Title: Palmdelphin immunoprecipitation from cultured human endothelial cells

Palmdelphin (PALMD) is a little-characterised member of the paralemmin family, which is linked to cytoskeletal regulation. Common variants that lower PALMD expression are strong risk factors for calcific aortic valve stenosis. To find its binding partners, PALMD was immunoprecipitated from cultured human endothelial cells and compared with control immunoprecipitates, with the captured proteins identified by label-free mass spectrometry.

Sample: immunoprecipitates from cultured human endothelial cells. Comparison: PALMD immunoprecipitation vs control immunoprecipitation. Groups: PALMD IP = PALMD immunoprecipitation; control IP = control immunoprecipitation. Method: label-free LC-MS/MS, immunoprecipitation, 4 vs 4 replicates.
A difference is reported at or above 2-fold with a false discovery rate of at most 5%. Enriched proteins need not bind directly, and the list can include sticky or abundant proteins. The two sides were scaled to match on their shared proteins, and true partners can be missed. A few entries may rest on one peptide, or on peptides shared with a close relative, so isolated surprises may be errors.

Of 1172 proteins compared, 1 was enriched.

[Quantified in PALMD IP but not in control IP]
  PALMD [Q9NP74] [4/4 replicates]

Palmdelphin, the bait, was detected only in its own immunoprecipitates and not in the controls, showing that the pull-down captured its target.